**Ildr2 (Immunoglobulin-like domain containing receptor 2), Rattus norvegicus**

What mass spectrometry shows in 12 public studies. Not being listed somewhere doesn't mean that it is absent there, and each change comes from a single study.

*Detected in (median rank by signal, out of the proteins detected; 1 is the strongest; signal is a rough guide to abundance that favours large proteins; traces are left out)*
* frontal cortex | rank 2000 of 6700 (1 study)
* hippocampus | rank 2300 of 5200 (6 studies, 1900 to 3000)
* cerebral cortex | rank 2100 of 3900 (1 study)
* neocortex | rank 2100 of 3300 (1 study)
* medial prefrontal cortex | rank 2500 of 4500 (1 study)
* brain | rank 3000 of 6100 (2 studies, 2000 to 4000)
* medial amygdala | rank 2800 of 4500 (1 study)

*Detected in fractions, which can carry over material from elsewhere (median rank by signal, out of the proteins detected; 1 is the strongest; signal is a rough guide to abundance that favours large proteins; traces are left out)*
* frontal cortex, synaptosomes | rank 1500 of 6700 (1 study)